Title: CD151, Tetraspanin in Macaca mulatta

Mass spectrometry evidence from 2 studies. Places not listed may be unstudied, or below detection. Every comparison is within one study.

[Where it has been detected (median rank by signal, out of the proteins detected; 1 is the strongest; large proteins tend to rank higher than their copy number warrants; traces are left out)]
lung	#710 of 6200 (1 study)
aortic arch	#830 of 4800 (1 study)
cecum	#1200 of 6500 (1 study)
seminal plasma	#660 of 1600 (1 study)
femoral artery	#1000 of 3500 (1 study)
fallopian tube	#1500 of 6400 (1 study)
stomach	#1700 of 6600 (1 study)
femoral vein	#1200 of 3300 (1 study)
kidney	#2200 of 5900 (1 study)
uterus	#2000 of 4800 (1 study)
carotid artery	#2000 of 4500 (1 study)
thyroid gland	#2200 of 5000 (1 study)
duodenum	#2400 of 5900 (1 study)
pancreas	#2600 of 5300 (1 study)
adrenal gland	#3100 of 7100 (1 study)
skin of back	#3100 of 5300 (1 study)
pituitary gland	#3800 of 7200 (1 study)
spleen	#3700 of 6400 (1 study)